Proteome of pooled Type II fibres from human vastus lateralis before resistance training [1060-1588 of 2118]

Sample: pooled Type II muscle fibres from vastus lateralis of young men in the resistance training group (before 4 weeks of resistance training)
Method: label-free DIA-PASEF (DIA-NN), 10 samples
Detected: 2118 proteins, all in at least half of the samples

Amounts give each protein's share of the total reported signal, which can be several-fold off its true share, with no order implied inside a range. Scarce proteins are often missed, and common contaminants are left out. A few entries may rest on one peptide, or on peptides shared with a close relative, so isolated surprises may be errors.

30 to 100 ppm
gene name	protein name
AARS1	Alanine--tRNA ligase, cytoplasmic
ABCF1	ATP-binding cassette sub-family F member 1
ABHD10	Palmitoyl-protein thioesterase ABHD10, mitochondrial
ABHD11	sn-1-specific diacylglycerol lipase ABHD11
ABRAXAS2	BRISC complex subunit Abraxas 2
ACSF2	Medium-chain acyl-CoA ligase ACSF2, mitochondrial
ACSS2	Acetyl-coenzyme A synthetase, cytoplasmic
ACTR10	Actin-related protein 10
ADI1	Acireductone dioxygenase
ADK	Adenosine kinase
ADPRS	ADP-ribosylhydrolase ARH3
AGK	Acylglycerol kinase, mitochondrial
AIMP1	Aminoacyl tRNA synthase complex-interacting multifunctional protein 1
AKR1C3	Aldo-keto reductase family 1 member C3
AKT1S1	Proline-rich AKT1 substrate 1
AKT2	RAC-beta serine/threonine-protein kinase
ALAD	Delta-aminolevulinic acid dehydratase
ANK3	Ankyrin-3
ANP32A	Acidic leucine-rich nuclear phosphoprotein 32 family member A
ANP32E	Acidic leucine-rich nuclear phosphoprotein 32 family member E
AP1B1	AP-1 complex subunit beta-1
APCS	Serum amyloid P-component
APOB	Apolipoprotein B-100
APOE	Apolipoprotein E
APOL2	Apolipoprotein L2
APPL1	DCC-interacting protein 13-alpha
APRT	Adenine phosphoribosyltransferase
ARG1	Arginase-1
ARHGDIB	Rho GDP-dissociation inhibitor 2
ARL1	ADP-ribosylation factor-like protein 1
ARL8B	ADP-ribosylation factor-like protein 8B
ARPC2	Actin-related protein 2/3 complex subunit 2
ARPC4	Actin-related protein 2/3 complex subunit 4
ARPC5	Actin-related protein 2/3 complex subunit 5
ART3	Ecto-ADP-ribosyltransferase 3
ATAD3A	ATPase family AAA domain-containing protein 3A
ATOX1	Copper transport protein ATOX1
ATP2B1	Plasma membrane calcium-transporting ATPase 1
ATP6V1A	V-type proton ATPase catalytic subunit A
BAG2	BAG family molecular chaperone regulator 2
BCAM	Basal cell adhesion molecule
BCAT2	Branched-chain-amino-acid aminotransferase, mitochondrial
BCKDHA	2-oxoisovalerate dehydrogenase subunit alpha, mitochondrial
BCKDHB	2-oxoisovalerate dehydrogenase subunit beta, mitochondrial
BDH1	D-beta-hydroxybutyrate dehydrogenase, mitochondrial
BGN	Biglycan
BPGM	Bisphosphoglycerate mutase
BTF3	Transcription factor BTF3
C11orf68	UPF0696 protein C11orf68
C9	Complement component C9
CA4	Carbonic anhydrase 4
CAND1	Cullin-associated NEDD8-dissociated protein 1
CAPZA1	F-actin-capping protein subunit alpha-1
CARM1	Histone-arginine methyltransferase CARM1
CAVIN2	Caveolae-associated protein 2
CCDC124	Coiled-coil domain-containing protein 124
CCS	Copper chaperone for superoxide dismutase
CCT4	T-complex protein 1 subunit delta
CCT7	T-complex protein 1 subunit eta
CD93	Complement component C1q receptor
CES2	Cocaine esterase
CFH	Complement factor H
CHCHD2	Coiled-coil-helix-coiled-coil-helix domain-containing protein 2
CHMP2A	Charged multivesicular body protein 2a
CHMP4B	Charged multivesicular body protein 4b
CLIC1	Chloride intracellular channel protein 1
CLIC5	Chloride intracellular channel protein 5
CLIP1	CAP-Gly domain-containing linker protein 1
CLNS1A	Methylosome subunit pICln
CLPB	Mitochondrial disaggregase
CLTB	Clathrin light chain B
CLTC	Clathrin heavy chain 1
CLYBL	Citramalyl-CoA lyase, mitochondrial
CMC2	COX assembly mitochondrial protein 2 homolog
CMYA5	Cardiomyopathy-associated protein 5
CNN3	Calponin-3
CNP	2',3'-cyclic-nucleotide 3'-phosphodiesterase
COA1	Cytochrome c oxidase assembly factor 1 homolog
COA3	Cytochrome c oxidase assembly factor 3 homolog, mitochondrial
COA7	Cytochrome c oxidase assembly factor 7
COL4A1	Collagen alpha-1(IV) chain
COMT	Catechol O-methyltransferase
COPB2	Coatomer subunit beta'
COPS7A	COP9 signalosome complex subunit 7a
CPA3	Mast cell carboxypeptidase A
CPT1B	Carnitine O-palmitoyltransferase 1, muscle isoform
CRYL1	Lambda-crystallin homolog
CSDE1	Cold shock domain-containing protein E1
CSE1L	Exportin-2
CSNK2A1	Casein kinase II subunit alpha
CSRP1	Cysteine and glycine-rich protein 1
CST3	Cystatin-C
CTNNB1	Catenin beta-1
CTSA	Lysosomal protective protein
CTSC	Dipeptidyl peptidase 1
CTSG	Cathepsin G
CTTN	Src substrate cortactin
CUL1	Cullin-1
DARS1	Aspartate--tRNA ligase, cytoplasmic
DBT	Lipoamide acyltransferase component of branched-chain alpha-keto acid dehydrogenase complex, mitochondrial
DCAF6	DDB1- and CUL4-associated factor 6
DCAF8	DDB1- and CUL4-associated factor 8
DCTN1	Dynactin subunit 1
DCXR	L-xylulose reductase
DDX19B	ATP-dependent RNA helicase DDX19B
DEFA1	Neutrophil defensin 1
DFFA	DNA fragmentation factor subunit alpha
DHX9	ATP-dependent RNA helicase A
DMAC2L	ATP synthase subunit s, mitochondrial
DPYSL3	Dihydropyrimidinase-related protein 3
DRG1	Developmentally-regulated GTP-binding protein 1
DYNC1I2	Cytoplasmic dynein 1 intermediate chain 2
DYNC1LI2	Cytoplasmic dynein 1 light intermediate chain 2
ECPAS	Proteasome adapter and scaffold protein ECM29
EGFLAM	Pikachurin
EHBP1L1	EH domain-binding protein 1-like protein 1
EHD1	EH domain-containing protein 1
EHD4	EH domain-containing protein 4
EIF2A	Eukaryotic translation initiation factor 2A
EIF2B3	Translation initiation factor eIF2B subunit gamma
EIF2B5	Translation initiation factor eIF2B subunit epsilon
EIF2S1	Eukaryotic translation initiation factor 2 subunit 1
EIF2S2	Eukaryotic translation initiation factor 2 subunit 2
EIF3A	Eukaryotic translation initiation factor 3 subunit A
EIF3B	Eukaryotic translation initiation factor 3 subunit B
EIF3D	Eukaryotic translation initiation factor 3 subunit D
EIF3E	Eukaryotic translation initiation factor 3 subunit E
EIF3M	Eukaryotic translation initiation factor 3 subunit M
EIF4A1	Eukaryotic initiation factor 4A-I
EIF4B	Eukaryotic translation initiation factor 4B
EIF5	Eukaryotic translation initiation factor 5
EIF6	Eukaryotic translation initiation factor 6
ELAVL1	ELAV-like protein 1
EML1	Echinoderm microtubule-associated protein-like 1
ENDOG	Endonuclease G, mitochondrial
ENY2	Transcription and mRNA export factor ENY2
EPB41	Protein 4.1
EPHX2	Bifunctional epoxide hydrolase 2
ERH	Enhancer of rudimentary homolog
ESYT1	Extended synaptotagmin-1
EZR	Ezrin
F2	Prothrombin
FBLN5	Fibulin-5
FBN1	Fibrillin-1
FECH	Ferrochelatase, mitochondrial
FGG	Fibrinogen gamma chain
FLOT1	Flotillin-1
FN1	Fibronectin
FNTB	Protein farnesyltransferase subunit beta
FUBP1	Far upstream element-binding protein 1
FXR1	RNA-binding protein FXR1
G3BP2	Ras GTPase-activating protein-binding protein 2
GALK1	Galactokinase
GANAB	Neutral alpha-glucosidase AB
GARS1	Glycine--tRNA ligase
GDI1	Rab GDP dissociation inhibitor alpha
GLRX3	Glutaredoxin-3
GLRX5	Glutaredoxin-related protein 5, mitochondrial
GMPR	GMP reductase 1
GNB1	Guanine nucleotide-binding protein G(I)/G(S)/G(T) subunit beta-1
GORASP2	Golgi reassembly-stacking protein 2
GPS1	COP9 signalosome complex subunit 1
GSPT1	Eukaryotic peptide chain release factor GTP-binding subunit ERF3A
GSR	Glutathione reductase, mitochondrial
GSTK1	Glutathione S-transferase kappa 1
H1-5	Histone H1.5
H3-3A	Histone H3.3
HEXB	Beta-hexosaminidase subunit beta
HHATL	Protein-cysteine N-palmitoyltransferase HHAT-like protein
HIKESHI	Protein Hikeshi
HINT3	Adenosine 5'-monophosphoramidase HINT3
HLA-A	HLA class I histocompatibility antigen, A alpha chain
HLA-DRB1	HLA class II histocompatibility antigen, DRB1 beta chain
HMGCL	Hydroxymethylglutaryl-CoA lyase, mitochondrial
HMOX2	Heme oxygenase 2
HNRNPA1	Heterogeneous nuclear ribonucleoprotein A1
HNRNPAB	Heterogeneous nuclear ribonucleoprotein A/B
HNRNPC	Heterogeneous nuclear ribonucleoproteins C1/C2
HNRNPF	Heterogeneous nuclear ribonucleoprotein F
HNRNPL	Heterogeneous nuclear ribonucleoprotein L
HNRNPR	Heterogeneous nuclear ribonucleoprotein R
HNRNPU	Heterogeneous nuclear ribonucleoprotein U
HPRT1	Hypoxanthine-guanine phosphoribosyltransferase
HRG	Histidine-rich glycoprotein
HSD17B10	3-hydroxyacyl-CoA dehydrogenase type-2
HSD17B12	Very-long-chain 3-oxoacyl-CoA reductase
HSD17B4	Peroxisomal multifunctional enzyme type 2
HSPB3	Heat shock protein beta-3
HSPH1	Heat shock protein 105 kDa
IBA57	Iron-sulfur cluster assembly factor IBA57, mitochondrial
IGHG3	Immunoglobulin heavy constant gamma 3
IGHV3-30	Immunoglobulin heavy variable 3-30
IGKV1-27	Immunoglobulin kappa variable 1-27
IGKV2-28	Immunoglobulin kappa variable 2-28
IL18	Interleukin-18
ILF3	Interleukin enhancer-binding factor 3
ILK	Scaffold protein ILK
IPO7	Importin-7
IQGAP1	Ras GTPase-activating-like protein IQGAP1
ISOC1	Isochorismatase domain-containing protein 1
ISOC2	Isochorismatase domain-containing protein 2
ITGB1BP2	Integrin beta-1-binding protein 2
ITIH2	Inter-alpha-trypsin inhibitor heavy chain H2
ITIH4	Inter-alpha-trypsin inhibitor heavy chain H4
JPH2	Junctophilin-2
JPT2	Jupiter microtubule associated homolog 2
JSRP1	Junctional sarcoplasmic reticulum protein 1
KCTD12	BTB/POZ domain-containing protein KCTD12
KGD4	Alpha-ketoglutarate dehydrogenase component 4
KHDRBS1	KH domain-containing, RNA-binding, signal transduction-associated protein 1
KLHL31	Kelch-like protein 31
KPNA1	Importin subunit alpha-5
LAMP1	Lysosome-associated membrane glycoprotein 1
LAMP2	Lysosome-associated membrane glycoprotein 2
LARS1	Leucine--tRNA ligase, cytoplasmic
LASP1	LIM and SH3 domain protein 1
LCMT1	Leucine carboxyl methyltransferase 1
LGALS3	Galectin-3
LHPP	Phospholysine phosphohistidine inorganic pyrophosphate phosphatase
LIMCH1	LIM and calponin homology domains-containing protein 1
LMAN1	Protein ERGIC-53
LNPK	Endoplasmic reticulum junction formation protein lunapark
LPP	Lipoma-preferred partner
LRG1	Leucine-rich alpha-2-glycoprotein
LRRFIP1	Leucine-rich repeat flightless-interacting protein 1
LYPLAL1	Lysophospholipase-like protein 1
MACROH2A1	Core histone macro-H2A.1
MAOA	Amine oxidase [flavin-containing] A
MAP2K2	Dual specificity mitogen-activated protein kinase kinase 2
MAP2K4	Dual specificity mitogen-activated protein kinase kinase 4
MAPK1	Mitogen-activated protein kinase 1
MAPK14	Mitogen-activated protein kinase 14
MAPRE1	Microtubule-associated protein RP/EB family member 1
MAT2A	S-adenosylmethionine synthase isoform type-2
MBNL1	Muscleblind-like protein 1
MCCC1	Methylcrotonoyl-CoA carboxylase subunit alpha, mitochondrial
MCU	Calcium uniporter protein, mitochondrial
ME2	NAD-dependent malic enzyme, mitochondrial
MFAP4	Microfibril-associated glycoprotein 4
MICOS13	MICOS complex subunit MIC13
MIEN1	Migration and invasion enhancer 1
MLEC	Malectin
MME	Neprilysin
MRPL13	Large ribosomal subunit protein uL13m
MRPL17	Large ribosomal subunit protein bL17m
MRPL19	Large ribosomal subunit protein bL19m
MRPL39	Large ribosomal subunit protein mL39
MRPL45	Large ribosomal subunit protein mL45
MRPL46	Large ribosomal subunit protein mL46
MRPS22	Small ribosomal subunit protein mS22
MRRF	Ribosome-recycling factor, mitochondrial
MSI2	RNA-binding protein Musashi homolog 2
MT-ND2	NADH-ubiquinone oxidoreductase chain 2
MTRES1	Mitochondrial transcription rescue factor 1
MYH13	Myosin-13
MYH8	Myosin-8
MYO1C	Unconventional myosin-Ic
MYOZ2	Myozenin-2
NAA50	N-alpha-acetyltransferase 50
NADK2	NAD kinase 2, mitochondrial
NAE1	NEDD8-activating enzyme E1 regulatory subunit
NAGK	N-acetyl-D-glucosamine kinase
NAPG	Gamma-soluble NSF attachment protein
NAXD	ATP-dependent (S)-NAD(P)H-hydrate dehydratase
NCK2	Cytoplasmic protein NCK2
NDUFAF2	NADH dehydrogenase [ubiquinone] 1 alpha subcomplex assembly factor 2
NDUFAF6	NADH dehydrogenase (ubiquinone) complex I, assembly factor 6
NEK7	Serine/threonine-protein kinase Nek7
NEK9	Serine/threonine-protein kinase Nek9
NES	Nestin
NHLRC2	NHL repeat-containing protein 2
NIBAN1	Protein Niban 1
NLRX1	NLR family member X1
NOS1	Nitric oxide synthase 1
NPLOC4	Nuclear protein localization protein 4 homolog
NSF	Vesicle-fusing ATPase
NTMT1	N-terminal Xaa-Pro-Lys N-methyltransferase 1
NUCB1	Nucleobindin-1
NUDT9	ADP-ribose pyrophosphatase, mitochondrial
NUP62	Nuclear pore glycoprotein p62
OSBP	Oxysterol-binding protein 1
OSGEP	tRNA N6-adenosine threonylcarbamoyltransferase
PA2G4	Proliferation-associated protein 2G4
PAICS	Bifunctional phosphoribosylaminoimidazole carboxylase/phosphoribosylaminoimidazole succinocarboxamide synthetase
PAIP1	Polyadenylate-binding protein-interacting protein 1
PALMD	Palmdelphin
PANK4	4'-phosphopantetheine phosphatase
PBDC1	Protein PBDC1
PCNA	Proliferating cell nuclear antigen
PDCD6	Programmed cell death protein 6
PDK2	[Pyruvate dehydrogenase (acetyl-transferring)] kinase isozyme 2, mitochondrial
PEA15	Astrocytic phosphoprotein PEA-15
PEPD	Xaa-Pro dipeptidase
PFDN5	Prefoldin subunit 5
PGM5	Phosphoglucomutase-like protein 5
PGRMC1	Membrane-associated progesterone receptor component 1
PITRM1	Presequence protease, mitochondrial
PLAA	Phospholipase A-2-activating protein
PMPCA	Mitochondrial-processing peptidase subunit alpha
PMPCB	Mitochondrial-processing peptidase subunit beta
PMVK	Phosphomevalonate kinase
PNPT1	Polyribonucleotide nucleotidyltransferase 1, mitochondrial
PODXL	Podocalyxin
POR	NADPH--cytochrome P450 reductase
PPBP	Platelet basic protein
PPIC	Peptidyl-prolyl cis-trans isomerase C
PPID	Peptidyl-prolyl cis-trans isomerase D
PPIL1	Peptidyl-prolyl cis-trans isomerase-like 1
PPIL3	Peptidyl-prolyl cis-trans isomerase-like 3
PPM1A	Protein phosphatase 1A
PPM1H	Protein phosphatase 1H
PPP1R1A	Protein phosphatase 1 regulatory subunit 1A
PPP1R2	Protein phosphatase inhibitor 2
PPP2CA	Serine/threonine-protein phosphatase 2A catalytic subunit alpha isoform
PRKG1	cGMP-dependent protein kinase 1
PRMT5	Protein arginine N-methyltransferase 5
PROB1	Proline-rich basic protein 1
PRPS1	Ribose-phosphate pyrophosphokinase 1
PRPSAP2	Phosphoribosyl pyrophosphate synthase-associated protein 2
PSMB3	Proteasome subunit beta type-3
PSMB7	Proteasome subunit beta type-7
PSMC5	26S proteasome regulatory subunit 8
PSMD10	26S proteasome non-ATPase regulatory subunit 10
PSMD12	26S proteasome non-ATPase regulatory subunit 12
PSMD3	26S proteasome non-ATPase regulatory subunit 3
PSMD7	26S proteasome non-ATPase regulatory subunit 7
PSME2	Proteasome activator complex subunit 2
PTMS	Parathymosin
PTPN11	Tyrosine-protein phosphatase non-receptor type 11
RAB21	Ras-related protein Rab-21
RAB24	Ras-related protein Rab-24
RAB2A	Ras-related protein Rab-2A
RAB6A	Ras-related protein Rab-6A
RABEP1	Rab GTPase-binding effector protein 1
RAP1A	Ras-related protein Rap-1A
RAP2C	Ras-related protein Rap-2c
RARS1	Arginine--tRNA ligase, cytoplasmic
RBM3	RNA-binding protein 3
RBMX	RNA-binding motif protein, X chromosome
RCN1	Reticulocalbin-1
RCN2	Reticulocalbin-2
RETREG1	Reticulophagy regulator 1
RMDN1	Regulator of microtubule dynamics protein 1
RNF114	E3 ubiquitin-protein ligase RNF114
RO60	RNA-binding protein RO60
RPA2	Replication protein A 32 kDa subunit
RPL13	Large ribosomal subunit protein eL13
RPL17	Large ribosomal subunit protein uL22
RPL23A	Large ribosomal subunit protein uL23
RPL24	Large ribosomal subunit protein eL24
RPL27A	Large ribosomal subunit protein uL15
RPL31	Large ribosomal subunit protein eL31
RPL6	Large ribosomal subunit protein eL6
RPL7A	Large ribosomal subunit protein eL8
RPS10	Small ribosomal subunit protein eS10
RPS18	Small ribosomal subunit protein uS13
RPS2	Small ribosomal subunit protein uS5
RPS20	Small ribosomal subunit protein uS10
RPS27	Small ribosomal subunit protein eS27
RPS3A	Small ribosomal subunit protein eS1
RPS4X	Small ribosomal subunit protein eS4, X isoform
RPS6	Small ribosomal subunit protein eS6
RPS8	Small ribosomal subunit protein eS8
RRAS	Ras-related protein R-Ras
RTCA	RNA 3'-terminal phosphate cyclase
SARS1	Serine--tRNA ligase, cytoplasmic
SBDS	Ribosome maturation protein SBDS
SCCPDH	Saccharopine dehydrogenase-like oxidoreductase
SCRN2	Secernin-2
SCRN3	Secernin-3
SEC22B	Vesicle-trafficking protein SEC22b
SEC23A	Protein transport protein Sec23A
SEC31A	Protein transport protein Sec31A
SEC61B	Protein transport protein Sec61 subunit beta
SEPTIN2	Septin-2
SERPIND1	Heparin cofactor 2
SERPINF1	Pigment epithelium-derived factor
SESN1	Sestrin-1
SETD7	Histone-lysine N-methyltransferase SETD7
SGCD	Delta-sarcoglycan
SGTA	Small glutamine-rich tetratricopeptide repeat-containing protein alpha
SH3GLB1	Endophilin-B1
SHMT2	Serine hydroxymethyltransferase, mitochondrial
SKIC3	Superkiller complex protein 3
SKIC8	Superkiller complex protein 8
SLC16A1	Monocarboxylate transporter 1
SLC25A6	ADP/ATP translocase 3
SLC2A1	Solute carrier family 2, facilitated glucose transporter member 1
SND1	Staphylococcal nuclease domain-containing protein 1
SNRPB	Small nuclear ribonucleoprotein-associated proteins B and B'
SNRPD3	Small nuclear ribonucleoprotein Sm D3
SNTB1	Beta-1-syntrophin
SNX2	Sorting nexin-2
SORBS1	Sorbin and SH3 domain-containing protein 1
SPG7	Mitochondrial inner membrane m-AAA protease component paraplegin
SPTAN1	Spectrin alpha chain, non-erythrocytic 1
SQOR	Sulfide:quinone oxidoreductase, mitochondrial
SQSTM1	Sequestosome-1
SRM	Spermidine synthase
SRP9	Signal recognition particle 9 kDa protein
SRSF1	Serine/arginine-rich splicing factor 1
SRSF3	Serine/arginine-rich splicing factor 3
SSR4	Translocon-associated protein subunit delta
STIM1	Stromal interaction molecule 1
STUB1	E3 ubiquitin-protein ligase CHIP
STX4	Syntaxin-4
STX7	Syntaxin-7
STXBP3	Syntaxin-binding protein 3
SUGT1	Protein SGT1 homolog
SYPL2	Synaptophysin-like protein 2
TACC2	Transforming acidic coiled-coil-containing protein 2
TACO1	Translational activator of cytochrome c oxidase 1
TARDBP	TAR DNA-binding protein 43
TECR	Very-long-chain enoyl-CoA reductase
TGFBI	Transforming growth factor-beta-induced protein ig-h3
THY1	Thy-1 membrane glycoprotein
TIMM10	Mitochondrial import inner membrane translocase subunit Tim10
TIMM8A	Mitochondrial import inner membrane translocase subunit Tim8 A
TINAGL1	Tubulointerstitial nephritis antigen-like
TIPRL	TIP41-like protein
TMED4	Transmembrane emp24 domain-containing protein 4
TMEM11	Transmembrane protein 11, mitochondrial
TMEM126A	Transmembrane protein 126A
TMEM43	Transmembrane protein 43
TMT1A	Thiol S-methyltransferase TMT1A
TMX1	Thioredoxin-related transmembrane protein 1
TMX2	Thioredoxin-related transmembrane protein 2
TMX4	Thioredoxin-related transmembrane protein 4
TNPO1	Transportin-1
TOLLIP	Toll-interacting protein
TPD52	Tumor protein D52
TPP2	Tripeptidyl-peptidase 2
TPPP	Tubulin polymerization-promoting protein
TPSB2	Tryptase beta-2
TRAPPC3	Trafficking protein particle complex subunit 3
TRIP10	Cdc42-interacting protein 4
TSFM	Elongation factor Ts, mitochondrial
TSTD1	Thiosulfate:glutathione sulfurtransferase
TUBB2A	Tubulin beta-2A chain
TUBB2B	Tubulin beta-2B chain
TWF2	Twinfilin-2
TXNDC5	Thioredoxin domain-containing protein 5
UBAC1	Ubiquitin-associated domain-containing protein 1
UBE2I	SUMO-conjugating enzyme UBC9
UBE2L3	Ubiquitin-conjugating enzyme E2 L3
UBE4A	Ubiquitin conjugation factor E4 A
UCHL5	Ubiquitin carboxyl-terminal hydrolase isozyme L5
UFC1	Ubiquitin-fold modifier-conjugating enzyme 1
UGGT1	UDP-glucose:glycoprotein glucosyltransferase 1
UQCC2	Ubiquinol-cytochrome c reductase complex assembly factor 2
USO1	General vesicular transport factor p115
USP47	Ubiquitin carboxyl-terminal hydrolase 47
USP5	Ubiquitin carboxyl-terminal hydrolase 5
VARS1	Valine--tRNA ligase
VBP1	Prefoldin subunit 3
VPS25	Vacuolar protein-sorting-associated protein 25
VPS35	Vacuolar protein sorting-associated protein 35
VPS36	Vacuolar protein-sorting-associated protein 36
VPS4A	Vacuolar protein sorting-associated protein 4A
VTA1	Vacuolar protein sorting-associated protein VTA1 homolog
VTN	Vitronectin
XIRP2	Xin actin-binding repeat-containing protein 2
XPNPEP1	Xaa-Pro aminopeptidase 1
YTHDF3	YTH domain-containing family protein 3
ZYX	Zyxin

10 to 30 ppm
gene	protein
ACACB	Acetyl-CoA carboxylase 2
ACSL3	Fatty acid CoA ligase Acsl3
ACSS1	Acetyl-coenzyme A synthetase 2-like, mitochondrial
ACTR3	Actin-related protein 3
AP2B1	AP-2 complex subunit beta
ASS1	Argininosuccinate synthase
ATP6V1B2	V-type proton ATPase subunit B, brain isoform
ATP6V1E1	V-type proton ATPase subunit E 1
BAX	Apoptosis regulator BAX
CCDC43	Coiled-coil domain-containing protein 43
CLINT1	Clathrin interactor 1
CMA1	Chymase
COASY	Bifunctional coenzyme A synthase
CUL4A	Cullin-4A
DHTKD1	2-oxoadipate dehydrogenase complex component E1
DNAJB11	DnaJ homolog subfamily B member 11
DUSP29	Dual specificity phosphatase 29
EEA1	Early endosome antigen 1
EIF2S3	Eukaryotic translation initiation factor 2 subunit 3
EIF4EBP2	Eukaryotic translation initiation factor 4E-binding protein 2
ERO1A	ERO1-like protein alpha
FERMT2	Fermitin family homolog 2
FKBP5	Peptidyl-prolyl cis-trans isomerase FKBP5
GPT2	Alanine aminotransferase 2
GSS	Glutathione synthetase
HDHD5	Haloacid dehalogenase-like hydrolase domain-containing 5
IAH1	Isoamyl acetate-hydrolyzing esterase 1 homolog
INPP1	Inositol polyphosphate 1-phosphatase
ITGA7	Integrin alpha-7
ITIH1	Inter-alpha-trypsin inhibitor heavy chain H1
JCHAIN	Immunoglobulin J chain
KTN1	Kinectin
LIN7C	Protein lin-7 homolog C
METTL26	Methyltransferase-like 26
MPST	3-mercaptopyruvate sulfurtransferase
MRPS11	Small ribosomal subunit protein uS11m
MSRB3	Methionine-R-sulfoxide reductase B3
MYH11	Myosin-11
NLN	Neurolysin, mitochondrial
NUDT5	ADP-sugar pyrophosphatase
PACSIN2	Protein kinase C and casein kinase substrate in neurons protein 2
PDCL3	Phosducin-like protein 3
PIN4	Peptidyl-prolyl cis-trans isomerase NIMA-interacting 4
PLG	Plasminogen
PRPSAP1	Phosphoribosyl pyrophosphate synthase-associated protein 1
RNF123	E3 ubiquitin-protein ligase RNF123
RUVBL1	RuvB-like 1
SEC24C	Protein transport protein Sec24C
SFPQ	Splicing factor, proline- and glutamine-rich
SIAE	Sialate O-acetylesterase
SLC25A20	Mitochondrial carnitine/acylcarnitine carrier protein
SLC44A2	Choline transporter-like protein 2
SMYD2	N-lysine methyltransferase SMYD2
SNAP23	Synaptosomal-associated protein 23
STOML2	Stomatin-like protein 2, mitochondrial
STRN3	Striatin-3
TAGLN2	Transgelin-2
TGM2	Protein-glutamine gamma-glutamyltransferase 2
TIGAR	Fructose-2,6-bisphosphatase TIGAR
TIMM9	Mitochondrial import inner membrane translocase subunit Tim9
TKFC	Triokinase/FMN cyclase
TLN2	Talin-2
VWA8	von Willebrand factor A domain-containing protein 8
WDR77	Methylosome protein WDR77